## Mus musculus E9QAZ2, Ribosomal protein L15

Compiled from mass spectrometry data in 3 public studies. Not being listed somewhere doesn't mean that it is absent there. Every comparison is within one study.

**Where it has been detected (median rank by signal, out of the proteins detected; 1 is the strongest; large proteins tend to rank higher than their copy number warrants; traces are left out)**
• N9 microglia | no. 360 of 6300 (1 study)
• MH22a cells | no. 560 of 6300 (1 study)
• cortical astrocytes | no. 690 of 6500 (1 study)
• NSC-34 cells | no. 800 of 6300 (1 study)

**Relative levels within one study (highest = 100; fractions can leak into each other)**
• liver 100, kidney 53, brain 20

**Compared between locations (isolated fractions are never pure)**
• kidney vs brain — Mus musculus — 2.6x higher (n=2)
• liver vs brain — Mus musculus — 5.1x higher (n=2)